DUSP7 (Dual specificity protein phosphatase 7), Homo sapiens

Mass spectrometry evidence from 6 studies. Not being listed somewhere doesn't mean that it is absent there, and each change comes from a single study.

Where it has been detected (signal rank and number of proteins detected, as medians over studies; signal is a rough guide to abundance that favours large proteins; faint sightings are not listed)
skin organoid epidermis; no. 4700 of 7100 (1 study)

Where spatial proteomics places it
cytosol; NCI-H2009 cells

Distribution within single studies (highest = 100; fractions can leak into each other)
Kasumi-10 cells 100, COG-LL-394h cells 98, ALL-PO cells 92, RPMI-8402 cells 85, down to HPB-ALL cells 26

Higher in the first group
EBV infection (2 days) vs uninfected, in primary B cells isolated from human peripheral blood and cultured: 4.6× (n=3)
EBV infection (4 days) vs uninfected, in primary B cells isolated from human peripheral blood and cultured: 4.2× (n=3)
EBV infection (7 days) vs uninfected, in primary B cells isolated from human peripheral blood and cultured: 4.3× (n=3)
EBV infection (14 days) vs uninfected, in primary B cells isolated from human peripheral blood and cultured: 3.7× (n=3)
passage 0 vs day 17 of differentiation, in human induced pluripotent stem cells differentiated into keratinocytes in culture: quantified only in Passage 0 (n=5)

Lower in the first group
day 60 vs day 5 of maturation, cTnC D65A mutant, in human iPSC-derived cardiomyocytes: 5.9× (n=3)